Title: Protein changes in human iPSC-derived kidney organoids after 48 h of hypoxia

Human kidney organoids derived from induced pluripotent stem cells were cultured at 1% O2 for 48 hours, from day 18 to day 20 of differentiation, and compared with organoids of the same age kept at 19% O2. Hypoxia stabilises HIF transcription factors, which switch on glycolysis, glucose uptake and collagen-modifying enzymes, and in the kidney it models the ischaemic form of acute kidney injury.

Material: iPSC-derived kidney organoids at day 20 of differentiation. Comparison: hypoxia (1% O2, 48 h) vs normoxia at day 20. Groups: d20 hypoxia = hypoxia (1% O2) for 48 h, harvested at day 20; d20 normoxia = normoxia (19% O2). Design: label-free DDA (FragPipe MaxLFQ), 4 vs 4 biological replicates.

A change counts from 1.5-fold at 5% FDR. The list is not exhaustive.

Of 3363 proteins compared, 47 were higher and 93 lower in “d20 hypoxia” than in “d20 normoxia”.

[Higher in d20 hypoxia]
Solute carrier family 2, facilitated glucose transporter member 1 (SLC2A1): 8.2×; CCN family member 2 (CCN2): 5.4×; Solute carrier family 2, facilitated glucose transporter member 3 (SLC2A3): 4.9×; Transcription initiation factor TFIID subunit 6 (TAF6): 3.1×; A disintegrin and metalloproteinase with thrombospondin motifs 1 (ADAMTS1): 2.5×; NADH dehydrogenase [ubiquinone] 1 alpha subcomplex subunit 9, mitochondrial (NDUFA9): 2.4×; Apoptosis-inducing factor 1, mitochondrial (AIFM1): 2.3×; Protein NDRG1 (NDRG1): 2.3×; Insulin-like growth factor-binding protein 2 (IGFBP2): 2.2×; Prolyl 4-hydroxylase subunit alpha-1 (P4HA1): 2.1×; Electrogenic aspartate/glutamate antiporter SLC25A12, mitochondrial (SLC25A12): 2.1×; Lysine-specific demethylase 3A (KDM3A): 2×; NADH dehydrogenase [ubiquinone] iron-sulfur protein 2, mitochondrial (NDUFS2): 2×; MICOS complex subunit MIC60 (IMMT): 2×; Prolyl 4-hydroxylase subunit alpha-2 (P4HA2): 1.9×; Propionyl-CoA carboxylase alpha chain, mitochondrial (PCCA): 1.8×.
NAD(P) transhydrogenase, mitochondrial (NNT): 1.8×; Propionyl-CoA carboxylase beta chain, mitochondrial (PCCB): 1.8×; ATP synthase F(1) complex subunit beta, mitochondrial (ATP5F1B): 1.8×; Peptidyl-tRNA hydrolase 2, mitochondrial (PTRH2): 1.8×; mRNA decay activator protein ZFP36L1 (ZFP36L1): 1.7×; Serine/threonine-protein phosphatase PGAM5, mitochondrial (PGAM5): 1.7×; Peroxisomal multifunctional enzyme type 2 (HSD17B4): 1.7×; Golgi resident protein GCP60 (ACBD3): 1.7×; Electrogenic aspartate/glutamate antiporter SLC25A13, mitochondrial (SLC25A13): 1.7×; Procollagen-lysine,2-oxoglutarate 5-dioxygenase 2 (PLOD2): 1.7×; Stomatin-like protein 2, mitochondrial (STOML2): 1.7×; Polypeptide N-acetylgalactosaminyltransferase 2 (GALNT2): 1.7×; Dihydrolipoyllysine-residue acetyltransferase component of pyruvate dehydrogenase complex, mitochondrial (DLAT): 1.7×; Prohibitin-2 (PHB2): 1.6×; ATP synthase F(1) complex subunit gamma, mitochondrial (ATP5F1C): 1.6×; NADH-ubiquinone oxidoreductase 75 kDa subunit, mitochondrial (NDUFS1): 1.6×.
ATP synthase F(1) complex subunit alpha, mitochondrial (ATP5F1A): 1.6×; Mitochondrial inner membrane m-AAA protease component AFG3L2 (AFG3L2): 1.6×; Huntingtin-interacting protein 1 (HIP1): 1.6×; Collagen alpha-1(II) chain (COL2A1): 1.6×; Procollagen-lysine,2-oxoglutarate 5-dioxygenase 1 (PLOD1): 1.6×; Coiled-coil domain-containing protein 93 (CCDC93): 1.6×; ERO1-like protein alpha (ERO1A): 1.5×; Keratin, type II cytoskeletal 7 (KRT7): 1.5×; Leucine-rich PPR motif-containing protein, mitochondrial (LRPPRC): 1.5×; Cytochrome b-c1 complex subunit 2, mitochondrial (UQCRC2): 1.5×; NADH dehydrogenase [ubiquinone] flavoprotein 1, mitochondrial (NDUFV1): 1.5×; Mitochondrial import receptor subunit TOM70 (TOMM70): 1.5×; Calcium-regulated heat-stable protein 1 (CARHSP1): 1.5×.

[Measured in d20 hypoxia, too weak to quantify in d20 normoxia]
Cytochrome c oxidase subunit 7A2, mitochondrial (COX7A2): 4/4 replicates; CCN family member 1 (CCN1): 4/4 replicates.

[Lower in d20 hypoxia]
Podocin (NPHS2): 5.1×; Legumain (LGMN): 3.9×; Zinc finger protein 428 (ZNF428): 3.2×; RNA-binding protein 3 (RBM3): 3.2×; Cubilin (CUBN): 2.6×; Cadherin-6 (CDH6): 2.6×; Receptor-type tyrosine-protein phosphatase O (PTPRO): 2.4×; Cytochrome c oxidase subunit NDUFA4 (NDUFA4): 2.4×; Medium-chain acyl-CoA ligase ACSF2, mitochondrial (ACSF2): 2.4×; 5'-3' exonuclease PLD3 (PLD3): 2.4×; Procathepsin L (CTSL): 2.3×; Allograft inflammatory factor 1 (AIF1): 2.3×; EGF-containing fibulin-like extracellular matrix protein 1 (EFEMP1): 2.2×; Decorin (DCN): 2.2×; Calsyntenin-1 (CLSTN1): 2.2×; PDZ and LIM domain protein 2 (PDLIM2): 2.2×; Fibulin-1 (FBLN1): 2.2×; Syndecan-4 (SDC4): 2.1×; Latent-transforming growth factor beta-binding protein 4 (LTBP4): 2.1×; Cytochrome c oxidase subunit 6B1 (COX6B1): 2.1×; Glia-derived nexin (SERPINE2): 2.1×; OCIA domain-containing protein 2 (OCIAD2): 2×; Protein PRRC2B (PRRC2B): 2×; Nuclear receptor coactivator 3 (NCOA3): 2×; Dihydropyrimidinase (DPYS): 2×; Probable carboxypeptidase X1 (CPXM1): 2×.
Copper transport protein ATOX1 (ATOX1): 2×; Platelet-derived growth factor receptor alpha (PDGFRA): 2×; Angio-associated migratory cell protein (AAMP): 1.9×; Versican core protein (VCAN): 1.9×; Syndecan-1 (SDC1): 1.9×; Leucine-rich repeat transmembrane protein FLRT3 (FLRT3): 1.9×; Ribonucleoside-diphosphate reductase subunit M2 (RRM2): 1.9×; Thymosin beta-4 (TMSB4X): 1.9×; Ubiquitin-conjugating enzyme E2 H (UBE2H): 1.8×; Somatomedin-B and thrombospondin type-1 domain-containing protein (SBSPON): 1.8×; Signal peptide, CUB and EGF-like domain-containing protein 3 (SCUBE3): 1.8×; Stromal cell-derived factor 1 (CXCL12): 1.8×; Low-density lipoprotein receptor-related protein 2 (LRP2): 1.8×; Ataxin-7-like protein 3B (ATXN7L3B): 1.8×; Pleiotrophin (PTN): 1.8×; Galectin-3-binding protein (LGALS3BP): 1.7×; Rho GTPase-activating protein 28 (ARHGAP28): 1.7×; Integrin alpha-3 (ITGA3): 1.7×; Protein crumbs homolog 2 (CRB2): 1.7×; Pyruvate kinase PKLR (PKLR): 1.7×; Zinc finger MYM-type protein 4 (ZMYM4): 1.7×; Cold-inducible RNA-binding protein (CIRBP): 1.7×; Villin-1 (VIL1): 1.7×; Mimecan (OGN): 1.7×; Histone acetyltransferase KAT7 (KAT7): 1.7×; Activating transcription factor 7-interacting protein 1 (ATF7IP): 1.7×.
Polymerase delta-interacting protein 3 (POLDIP3): 1.7×; Annexin A1 (ANXA1): 1.7×; Integrator complex assembly factor BRAT1 (BRAT1): 1.7×; Midkine (MDK): 1.7×; Cathepsin Z (CTSZ): 1.7×; Transcriptional regulator ATRX (ATRX): 1.7×; Roundabout homolog 2 (ROBO2): 1.7×; Thymidylate synthase (TYMS): 1.6×; Ubiquitin-like protein 5 (UBL5): 1.6×; Ephrin-B1 (EFNB1): 1.6×; tRNA (guanine(6)-N(2))-methyltransferase THUMP3 (THUMPD3): 1.6×; Protocadherin-16 (DCHS1): 1.6×; Protein AF1q (MLLT11): 1.6×; Glutamyl aminopeptidase (ENPEP): 1.6×; Mitochondrial import inner membrane translocase subunit Tim8 B (TIMM8B): 1.6×; 45 kDa calcium-binding protein (SDF4): 1.6×; Syndecan-3 (SDC3): 1.6×; Chondroitin sulfate proteoglycan 4 (CSPG4): 1.6×; Disabled homolog 2 (DAB2): 1.6×; Heat shock protein beta-1 (HSPB1): 1.6×; Glycerol-3-phosphate dehydrogenase [NAD(+)], cytoplasmic (GPD1): 1.6×; Translational activator of cytochrome c oxidase 1 (TACO1): 1.6×; Glypican-1 (GPC1): 1.6×; Y-box-binding protein 3 (YBX3): 1.6×; Mapk-regulated corepressor-interacting protein 1 (MCRIP1): 1.6×; Ubiquitin/ISG15-conjugating enzyme E2 L6 (UBE2L6): 1.6×.
Golgi membrane protein 1 (GOLM1): 1.6×; UAP56-interacting factor (FYTTD1): 1.6×; Podocalyxin (PODXL): 1.6×; Spondin-1 (SPON1): 1.6×; Condensin complex subunit 3 (NCAPG): 1.5×; Integral membrane protein 2C (ITM2C): 1.5×; Kinetochore protein Spc25 (SPC25): 1.5×; Integrator complex subunit 3 (INTS3): 1.5×; Protein phosphatase EYA3 (EYA3): 1.5×; Immunoglobulin superfamily containing leucine-rich repeat protein (ISLR): 1.5×; Desmocollin-2 (DSC2): 1.5×; Cyclin-dependent kinase 1 (CDK1): 1.5×; Cyclin-dependent kinase 5 (CDK5): 1.5×; MAP7 domain-containing protein 1 (MAP7D1): 1.5×; Glutamine synthetase (GLUL): 1.5×.

Classic HIF targets rise: glucose transporters SLC2A1 and SLC2A3, NDRG1, the prolyl hydroxylase subunits P4HA1 and P4HA2, PLOD2, KDM3A and CCN2, with CCN1 detected only after hypoxia. Podocyte proteins (NPHS2, PTPRO) and proximal tubule proteins (CUBN, LRP2, VIL1) fall, which in whole organoids can reflect loss of these cells as well as lower expression per cell.